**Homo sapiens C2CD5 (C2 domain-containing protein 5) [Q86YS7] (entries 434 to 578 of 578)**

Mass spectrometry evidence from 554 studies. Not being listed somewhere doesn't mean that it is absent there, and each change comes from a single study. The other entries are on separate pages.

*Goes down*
* primary B cells isolated from human peripheral blood and cultured; EBV infection (7 days) vs uninfected: 1.7-fold (n=3)
* primary B cells isolated from human peripheral blood and cultured; EBV infection (14 days) vs uninfected: 1.7-fold (n=3)
* primary B cells isolated from human peripheral blood and cultured; EBV infection (28 days) vs uninfected: 1.8-fold (n=3)
* brain microvessels isolated from post-mortem human cortex; development group (neonates and infants) vs children and adults: 1.6-fold (n=10)
* human HFF-1 foreskin fibroblasts; HCMV infection (72 h) vs mock, in ZAP knockout cells: 1.7-fold (n=4)
* proliferative early-passage human IMR90 lung fibroblasts; Inflachromene (5 days) vs untreated: 1.7-fold (n=3)
* induced hepatocytes differentiated from human iPSCs in culture vs human induced pluripotent stem cells; induced hepatocytes vs iPSCs, both control: 1.7-fold (n=5)
* H9 human embryonic stem cells differentiating into induced neurons by NGN2 induction; day 1 vs day 0 of neuronal differentiation: 1.4-fold (n=2)
* H9 human embryonic stem cells differentiating into induced neurons by NGN2 induction; day 8 vs day 0 of neuronal differentiation: 1.4-fold (n=2)
* human iPSC-derived cardiomyocytes; day 60 vs day 5 of maturation, cTnC D65A mutant: 3.7-fold (n=3)
* human iPSC-derived endothelial cells vs human induced pluripotent stem cells; iPSC-derived endothelial cells (day 21) vs undifferentiated iPSCs: 2.6-fold (n=3)
* human Ff-I01 iPSCs differentiated into hepatocyte-like cells in 2D culture; day 4 of differentiation vs day 0 iPSCs: 1.5-fold (n=2)
* human Ff-I01 iPSCs differentiated into hepatocyte-like cells in 2D culture; day 7 of differentiation vs day 0 iPSCs: 1.5-fold (n=3)
* lysosomes isolated by Lyso-IP from human K562 CRISPRi cells (total lysosomal extract); ATP6V1E1 knockdown vs non-targeting control: 1.4-fold (n=3)
* human MCF7 breast cancer cells; tamoxifen-resistant (TAMR) vs parental, both serum-starved and unstimulated: 1.9-fold (n=3)
* human MCF7 breast cancer cells; tamoxifen-resistant (TAMR) cells with 4-hydroxytamoxifen vs parental cells in normal medium: 1.5-fold (n=3)
* human MDA-MB-231 breast cancer cells; palbociclib (7 days) vs DMSO, in serum-containing medium: 1.4-fold (n=2)
* human MDA-MB-231 breast cancer cells; palbociclib (7 days) vs DMSO, serum-free medium for the last 24 h: 1.3-fold (n=3)
* PMA-differentiated human THP-1 macrophages vs human THP-1 cells; PMA-differentiated M0 macrophages vs undifferentiated THP-1 monocytes: 1.6-fold (n=3)
* human naive pluripotent stem cells differentiated in 2D culture toward trophectoderm; 2% DMSO vs N2B27 medium without DMSO: 1.6-fold
* human U251 glioblastoma cells under continuous temozolomide treatment; temozolomide for 10 days vs untreated: 1.5-fold (n=5)
* chromatin fraction of human U2OS cells; H2O2 (60 min) vs untreated: 2.2-fold (n=4)
* tissue-engineered human veins; reconditioning with whole blood vs decellularized: 1.4-fold (n=15)

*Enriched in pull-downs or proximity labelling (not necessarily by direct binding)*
* streptavidin pull-downs from human Flp-In T-REx HEK293 cells expressing BirA* fusion proteins, treated with tetracycline and biotin; EPHB6-BirA*-FLAG pull-down vs YFP-BirA*-FLAG control: 16-fold (n=3)
* streptavidin pull-downs of miniTurbo proximity labelling in human Flp-In T-REx 293 cells; LYN-miniTurbo pull-down vs GFP-miniTurbo, both DMSO: 3.9-fold (n=3)
* anti-GFP pull-downs from human HEK293 cells; GFP-NRBP1 pull-down vs wild-type cells (no GFP), untreated: 2-fold (n=5, technical repeats)
* anti-GFP pull-downs from human HEK293 cells; GFP-NRBP1 pull-down vs wild-type cells (no GFP), both treated with 0.5 M sorbitol for 30 min: quantified only in GFP-NRBP1 sorbitol (n=5, technical repeats)
* native mononucleosome chromatin immunoprecipitates from human HEK293T cells; VPS72 antibody IP vs GFP antibody IP: 5.1-fold (n=2)
* streptavidin pull-downs from human HEK293 T-REx cells expressing BirA*-FLAG fusions, induced with tetracycline and treated with biotin; EPHA2-BirA*-FLAG BioID vs YFP-BirA*-FLAG control: 13-fold (n=3)

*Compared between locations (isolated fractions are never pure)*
* Homo sapiens; embryonal carcinoma cells vs foreskin fibroblasts: quantified only in EC cells (n=3)
* Homo sapiens; primary adipocytes vs stromal vascular fraction: 2.9-fold lower (n=7)
* extracellular vesicles isolated by density gradient from postmortem brain tissue of individuals with Alzheimer's disease; density fraction 4 (endo-lysosomal-enriched EVs) vs fraction 1 (plasma membrane-enriched EVs): 2-fold higher (n=8)
* Homo sapiens CD4+ T cells; nucleus vs cytosol, resting cells: 2.8-fold lower (n=3)
* Homo sapiens CD4+ T cells; membrane/organelle fraction vs cytosol, resting cells: 1.9-fold lower (n=3)
* Homo sapiens HEK293F cells; nuclear fraction vs cytoplasmic fraction: 1.7-fold higher (n=4)
* Homo sapiens; HT-29 cells vs iPSCs: 1.4-fold lower (n=3)
* Homo sapiens; HUVECs vs iPSCs: 2.5-fold lower (n=3)
* Homo sapiens iPSC-derived cortical neurons; neurites vs somata, wild-type ZNF804A: 1.7-fold higher (n=5)
* extracellular vesicles from conditioned medium of human Jurkat cells; 100,000 g pellet vs 10,000 g pellet: 1.6-fold higher (n=3)
* Homo sapiens; fibroblast-like synoviocytes vs mesenchymal stromal cells: 1.7-fold higher (n=5)

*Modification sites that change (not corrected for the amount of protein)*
* S250 phosphorylation (Q86YS7): human BL-2 Burkitt lymphoma cells; 30 min anti-IgM stimulation vs unstimulated, both with DMSO solvent: 1.5-fold higher (n=2)
* S260 phosphorylation (Q86YS7): human Jurkat T cells; activation for 18 h vs unstimulated: 1.6-fold higher (n=3)
* S260 phosphorylation (Q86YS7): human MCF7 breast cancer cells; long-term estrogen-deprived (LTED) cells in their own estrogen-free medium vs parental cells in normal medium: 11-fold lower (n=3)
* S260 phosphorylation (Q86YS7): human skin-derived mast cells cultured from skin; SCF (8 min) vs untreated: 1.9-fold higher (n=3)
* S260 phosphorylation (Q86YS7): human skin-derived mast cells cultured from foreskin tissue; SCF (8 min) vs untreated: 1.9-fold higher (n=3)
* S260 phosphorylation (Q86YS7): human pluripotent stem cells differentiating into cerebral organoids; 4 days vs 0 min of differentiation: 1.7-fold lower (n=4)
* S280 phosphorylation (Q86YS7): human BL-2 Burkitt lymphoma cells; 30 min anti-IgM stimulation vs unstimulated, both with DMSO solvent: 1.3-fold lower (n=2)
* S280 phosphorylation (Q86YS7): human OVCAR5 ovarian cancer cells; cisplatin for 24 h vs untreated, V5-CT45 cells: 3.7-fold higher (n=4)
* S281 phosphorylation (Q86YS7): human ML-1 cells; 10% serum (10 min) vs untreated: 49-fold lower (n=4)
* S281 phosphorylation (Q86YS7): human OVCAR5 ovarian cancer cells; cisplatin for 24 h vs untreated, V5-CT45 cells: 3.8-fold higher (n=4)
* S293 phosphorylation (Q86YS7): human 59M ovarian cancer cells; CT45 siRNA vs control siRNA, carboplatin: 1.5-fold higher (n=4)
* S293 phosphorylation (Q86YS7): human A549 cells; HBSS starvation (1 h) vs fed DMEM: 3-fold lower (n=6)
* S293 phosphorylation (Q86YS7): human HCT116 cells; Salmonella infection for 2 h vs 30 min: 1.9-fold lower (n=3)
* S293 phosphorylation (Q86YS7): human foreskin fibroblast HFF-1 cells; monkeypox virus infection (12 h) vs mock: 2.1-fold higher (n=5)
* S293 phosphorylation (Q86YS7): human foreskin fibroblast HFF-1 cells; monkeypox virus infection (24 h) vs mock: 2.6-fold higher (n=5)
* S293 phosphorylation (Q86YS7): human PANC-1 pancreatic carcinoma cells; vvDD-IL2 vaccinia virus infection vs mock: 1.3-fold higher (n=4)
* S293 phosphorylation (Q86YS7): human pancreatic ductal adenocarcinoma cells; copanlisib (24 h) vs vehicle control (24 h): 2.5-fold lower (n=3)
* S293 phosphorylation (Q86YS7): human pancreatic ductal adenocarcinoma cells; copanlisib plus subasumstat (24 h) vs vehicle control (24 h): 2.6-fold lower (n=3)
* S295 phosphorylation (Q86YS7): washed blood platelets from healthy adult volunteers; CRP-XL (10 µg/ml, 5 min) vs resting: 3.3-fold lower (n=5)
* S295 phosphorylation (Q86YS7): human D425 medulloblastoma cells; bFGF (50 ng/ml, 5 min) vs PBS, both with DMSO pretreatment: 1.4-fold lower (n=3)
* S295 phosphorylation (Q86YS7): human D425 medulloblastoma cells; bFGF (50 ng/ml, 5 min) vs PBS, both with Prostetin pretreatment: 1.6-fold lower (n=3)
* S295 phosphorylation (Q86YS7): human pancreatic ductal adenocarcinoma cells; copanlisib (24 h) vs vehicle control (24 h): 2-fold lower (n=3)
* S295 phosphorylation (Q86YS7): human pancreatic ductal adenocarcinoma cells; copanlisib plus subasumstat (24 h) vs vehicle control (24 h): 1.7-fold lower (n=3)
* S295 phosphorylation (Q86YS7): differentiated human SGBS adipocytes at day 12 vs human SGBS preadipocytes; differentiated adipocytes (solvent) vs preadipocytes: 8.7-fold lower (n=4)
* S295 phosphorylation (Q86YS7): human U2OS osteosarcoma cells; ionizing irradiation vs untreated, RNA-Bee lysis: 2.4-fold lower (n=3)
* S305 phosphorylation (Q86YS7): human A549 cells; HBSS starvation (1 h) vs fed DMEM: 3.7-fold higher (n=6)
* S305 phosphorylation (Q86YS7): human BT-474 cells; 10% serum (10 min) vs untreated: 1.6-fold lower (n=4)
* S305 phosphorylation (Q86YS7): human cardiac myocytes (HCM) in culture; 10% serum (10 min) vs untreated: 1.6-fold lower (n=4)
* S305 phosphorylation (Q86YS7): human HaCaT cells; 10% serum (10 min) vs untreated: 1.8-fold higher (n=4)
* S305 phosphorylation (Q86YS7): human T24 bladder cancer cells; hypoxia and glucose deprivation vs normoxia and glucose-replete: 3.1-fold higher (n=3)
* S307 phosphorylation (Q86YS7): human BL-2 Burkitt lymphoma cells; 30 min anti-IgM stimulation vs unstimulated, both with DMSO solvent: 1.4-fold lower (n=2)
* S307 phosphorylation (Q86YS7): human DLD-1 cells; 10% serum (10 min) vs untreated: 55-fold lower (n=4)
* S307 phosphorylation (Q86YS7): human HaCaT cells; 10% serum (10 min) vs untreated: 140-fold lower (n=4)
* S307 phosphorylation (Q86YS7): human pluripotent stem cells differentiating into cerebral organoids; 8 days vs 0 min of differentiation: 2-fold higher (n=4)
* S321 phosphorylation (Q86YS7): human pancreatic ductal adenocarcinoma cells; copanlisib (24 h) vs vehicle control (24 h): 3.3-fold lower (n=3)
* S321 phosphorylation (Q86YS7): human pancreatic ductal adenocarcinoma cells; copanlisib plus subasumstat (24 h) vs vehicle control (24 h): 3.2-fold lower (n=3)
* S321 phosphorylation (Q86YS7): differentiated human SGBS adipocytes at day 12; 2 µM rosiglitazone vs solvent control: quantified only in solvent (n=4)
* S321 phosphorylation (Q86YS7): human pluripotent stem cells differentiating into cerebral organoids; 8 days vs 0 min of differentiation: 1.3-fold higher (n=4)
* S323 phosphorylation (Q86YS7): human pancreatic ductal adenocarcinoma cells; copanlisib plus subasumstat (24 h) vs vehicle control (24 h): 1.6-fold lower (n=3)
* S323 phosphorylation (Q86YS7): differentiated human SGBS adipocytes at day 12; 2 µM rosiglitazone vs solvent control: quantified only in solvent (n=4)
* S323 phosphorylation (Q86YS7): human pluripotent stem cells differentiating into cerebral organoids; 4 days vs 0 min of differentiation: 1.3-fold higher (n=4)
* S323 phosphorylation (Q86YS7): human pluripotent stem cells differentiating into cerebral organoids; 8 days vs 0 min of differentiation: 1.5-fold higher (n=4)
* S606 phosphorylation (Q86YS7): human HaCaT cells; 10% serum (10 min) vs untreated: 2.9-fold higher (n=4)
* S606 phosphorylation (Q86YS7): human retinal pigment epithelial cells; USP7 inhibitor (4 h) vs untreated: 1.4-fold lower (n=2)
* S606 phosphorylation (Q86YS7): human retinal pigment epithelial cells; okadaic acid vs untreated: 1.5-fold higher (n=3)
* S643 phosphorylation (Q86YS7): washed blood platelets from healthy adult volunteers; CRP-XL (10 µg/ml, 5 min) vs resting: 1.3-fold higher (n=5)
* S643 phosphorylation (Q86YS7): human MM.1S multiple myeloma cells; z-VAD-FMK added to carfilzomib vs carfilzomib alone: 2-fold higher (n=3)
* S643 phosphorylation (Q86YS7): human retinal pigment epithelial cells; okadaic acid vs untreated: 1.4-fold lower (n=3)
* S657 phosphorylation (Q86YS7): washed blood platelets from healthy adult volunteers; CRP-XL (10 µg/ml, 5 min) vs resting: 1.9-fold lower (n=5)
* S657 phosphorylation (Q86YS7): human DLD-1 cells; 10% serum (10 min) vs untreated: 13-fold higher (n=4)
* S659 phosphorylation (Q86YS7): human 59M ovarian cancer cells; CT45 siRNA vs control siRNA, untreated: 1.5-fold higher (n=4)
* S659 phosphorylation (Q86YS7): human BL-2 Burkitt lymphoma cells; 30 min anti-IgM stimulation vs unstimulated, both with DMSO solvent: 1.4-fold higher (n=2)
* S659 phosphorylation (Q86YS7): human NCI-H358 lung cancer cells; MRTX1257 (24 h) vs DMSO: 2.4-fold higher (n=4)
* S659 phosphorylation (Q86YS7): human Jurkat T cells; activation for 6 h vs unstimulated: 2-fold higher (n=3)
* S659 phosphorylation (Q86YS7): human MCF7 breast cancer cells; tamoxifen-resistant (TAMR) vs parental, both serum-starved and unstimulated: 3.1-fold lower (n=3)
* S659 phosphorylation (Q86YS7): human MIA PaCa-2 pancreatic cancer cells; MRTX1257 (24 h) vs DMSO: 1.5-fold higher (n=4)
* S659 phosphorylation (Q86YS7): human OE19 oesophageal adenocarcinoma cells; lapatinib (24 h) vs DMSO: 2.5-fold higher (n=3)
* S659 phosphorylation (Q86YS7): human OVCAR5 ovarian cancer cells; cisplatin for 24 h vs untreated, V5 control cells: 2.2-fold higher (n=4)
* S659 phosphorylation (Q86YS7): human OVCAR5 ovarian cancer cells; cisplatin for 24 h vs untreated, V5-CT45 cells: 3.6-fold higher (n=4)
* S659 phosphorylation (Q86YS7): human RPE1 epithelial cells; DYRK1B-SFB overexpression (doxycycline, 36 h) vs DYRK1B control line: 1.3-fold lower (n=2)
* S659 phosphorylation (Q86YS7): human SW-480 colorectal adenocarcinoma cells; LB-100 (4 µM, 12 h) vs untreated: 2-fold lower (n=4)
* S659 and/or S662 phosphorylation (Q86YS7): differentiated human SGBS adipocytes at day 12; 2 µM rosiglitazone vs solvent control: 6-fold lower (n=4)
* S659 and/or S662 phosphorylation (Q86YS7): differentiated human SGBS adipocytes at day 12 vs human SGBS preadipocytes; differentiated adipocytes (solvent) vs preadipocytes: 2.3-fold higher (n=4)
* S661 phosphorylation (Q86YS7): human BL-2 Burkitt lymphoma cells; 30 min anti-IgM stimulation vs unstimulated, both with DMSO solvent: 2.1-fold lower (n=2)
* S661 phosphorylation (Q86YS7): human NCI-H358 lung cancer cells; MRTX1257 (24 h) vs DMSO: 2-fold higher (n=4)
* S661 phosphorylation (Q86YS7): human Jurkat T cells; activation for 6 h vs unstimulated: 3.4-fold higher (n=3)
* S661 phosphorylation (Q86YS7): human retinal pigment epithelial cells; USP7 inhibitor (4 h) vs untreated: 1.5-fold lower (n=2)
* S661 phosphorylation (Q86YS7): human retinal pigment epithelial cells; okadaic acid vs untreated: 2.3-fold lower (n=3)
* S661 phosphorylation (Q86YS7): human pluripotent stem cells differentiating into cerebral organoids; 8 days vs 0 min of differentiation: 2.1-fold higher (n=4)
* S662 phosphorylation (Q86YS7): human 59M ovarian cancer cells; CT45 siRNA vs control siRNA, untreated: 1.7-fold higher (n=4)
* S662 phosphorylation (Q86YS7): human BL-2 Burkitt lymphoma cells; 30 min anti-IgM stimulation vs unstimulated, both with DMSO solvent: 1.4-fold lower (n=2)
* S662 phosphorylation (Q86YS7): human Jurkat T cells; activation for 6 h vs unstimulated: 2-fold higher (n=3)
* S662 phosphorylation (Q86YS7): human OVCAR5 ovarian cancer cells; cisplatin for 24 h vs untreated, V5 control cells: 2.3-fold higher (n=4)
* S662 phosphorylation (Q86YS7): human OVCAR5 ovarian cancer cells; cisplatin for 24 h vs untreated, V5-CT45 cells: 4.1-fold higher (n=4)
* S662 phosphorylation (Q86YS7): human OVCAR-8 ovarian cancer cells; brigatinib (2.5 µM, 24 h) vs untreated: 2.2-fold higher (n=3)
* S662 phosphorylation (Q86YS7): human retinal pigment epithelial cells; USP7 inhibitor (4 h) vs untreated: 1.5-fold lower (n=2)
* S662 phosphorylation (Q86YS7): human retinal pigment epithelial cells; okadaic acid vs untreated: 2.2-fold lower (n=3)
* S662 phosphorylation (Q86YS7): human pluripotent stem cells differentiating into cerebral organoids; 8 days vs 0 min of differentiation: 1.5-fold higher (n=4)
* S662 phosphorylation (Q86YS7): human SW-480 colorectal adenocarcinoma cells; LB-100 (4 µM, 12 h) vs untreated: 2.2-fold lower (n=4)
* S817 phosphorylation (Q86YS7): human ML-1 cells; 10% serum (10 min) vs untreated: 77-fold lower (n=4)
* S852 phosphorylation (Q86YS7): human 5637 bladder cancer cells; hypoxia and glucose deprivation vs normoxia and glucose-replete: quantified only in 5637 normoxia (n=3)
* S852 phosphorylation (Q86YS7): human Jurkat T cells; activation for 6 h vs unstimulated: 2.2-fold lower (n=3)
* S852 phosphorylation (Q86YS7): human pancreatic ductal adenocarcinoma cells; copanlisib (24 h) vs vehicle control (24 h): 1.8-fold lower (n=3)
* S852 phosphorylation (Q86YS7): human pancreatic ductal adenocarcinoma cells; copanlisib plus subasumstat (24 h) vs vehicle control (24 h): 1.9-fold lower (n=3)
* S852 phosphorylation (Q86YS7): human RPE-1 retinal pigment epithelial cells; kinase-dead DYRK1A(K188R)-SFB vs wild-type DYRK1A-SFB overexpression: 1.6-fold higher (n=4)
* S852 phosphorylation (Q86YS7): human pluripotent stem cells differentiating into cerebral organoids; 8 days vs 0 min of differentiation: 1.4-fold higher (n=4)
* T278 phosphorylation (Q86YS7): human 59M ovarian cancer cells; CT45 siRNA vs control siRNA, carboplatin: 2.4-fold lower (n=4)
* T278 phosphorylation (Q86YS7): human OVCAR5 ovarian cancer cells; cisplatin for 24 h vs untreated, V5-CT45 cells: 3.2-fold higher (n=4)
* T285 phosphorylation (Q86YS7): human 5637 bladder cancer cells; hypoxia and glucose deprivation vs normoxia and glucose-replete: quantified only in 5637 normoxia (n=3)
* T285 phosphorylation (Q86YS7): human ML-1 cells; 10% serum (10 min) vs untreated: 3.8-fold higher (n=4)
* T285 phosphorylation (Q86YS7): human RPE1 epithelial cells; DYRK1B-SFB overexpression (doxycycline, 36 h) vs DYRK1B control line: 1.5-fold lower (n=2)
* T314 phosphorylation (Q86YS7): human BL-2 Burkitt lymphoma cells; 30 min anti-IgM stimulation vs unstimulated, both with DMSO solvent: 1.3-fold lower (n=2)
* T314 phosphorylation (Q86YS7): human NCI-H358 lung cancer cells; MRTX1257 (24 h) vs DMSO: 1.3-fold higher (n=4)
* T314 phosphorylation (Q86YS7): human NCI-H358 lung cancer cells; MRTX1257 (72 h) vs DMSO: 1.4-fold higher (n=4)
* T314 phosphorylation (Q86YS7): human MIA PaCa-2 cells; 10% serum (10 min) vs untreated: 3.3-fold higher (n=4)
* T314 phosphorylation (Q86YS7): human RPE-1 retinal pigment epithelial cells; kinase-dead DYRK1A(K188R)-SFB vs wild-type DYRK1A-SFB overexpression: 1.5-fold higher (n=4)
* T314 phosphorylation (Q86YS7): human SU-DHL-4 cells; additional 10% serum (10 min) vs untreated: 6.3-fold higher (n=4)
* T339 phosphorylation (Q86YS7): human BT-474 cells; 10% serum (10 min) vs untreated: 2.9-fold lower (n=4)
* T339 phosphorylation (Q86YS7): human DLD-1 cells; 10% serum (10 min) vs untreated: 2.3-fold lower (n=4)
* T339 phosphorylation (Q86YS7): human MIA PaCa-2 cells; 10% serum (10 min) vs untreated: 1.8-fold lower (n=4)
* T339 phosphorylation (Q86YS7): human retinal pigment epithelial cells; USP7 inhibitor (4 h) vs untreated: 1.6-fold higher (n=2)
* T666 phosphorylation (Q86YS7): human BL-2 Burkitt lymphoma cells; 30 min anti-IgM stimulation vs unstimulated, both with DMSO solvent: 1.7-fold lower (n=2)
* T804 phosphorylation (Q86YS7): human BL-2 Burkitt lymphoma cells; 30 min anti-IgM stimulation vs unstimulated, both with DMSO solvent: 3.5-fold higher (n=2)
* T807 phosphorylation (Q86YS7): human DLD-1 cells; 10% serum (10 min) vs untreated: 2.3-fold higher (n=4)
* T818 phosphorylation (Q86YS7): human OVCAR5 ovarian cancer cells; cisplatin for 24 h vs untreated, V5-CT45 cells: 2.2-fold lower (n=4)